Mannan polymerase complex subunit mnn9 (mnn9) in Schizosaccharomyces pombe

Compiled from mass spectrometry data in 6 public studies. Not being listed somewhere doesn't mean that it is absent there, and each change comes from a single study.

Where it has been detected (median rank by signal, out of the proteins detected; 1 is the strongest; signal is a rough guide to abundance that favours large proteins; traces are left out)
- cultured cells | no. 830 of 2400 (4 studies, 760 to 1100)

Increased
- phosphate starvation for 12 h vs phosphate-replete medium, in culture medium of Schizosaccharomyces pombe cells grown in defined synthetic medium for 12 h: 2.1-fold (n=3)

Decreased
- phosphate-free medium for 24 h vs before starvation, in Schizosaccharomyces pombe whole-cell lysates: 1.3-fold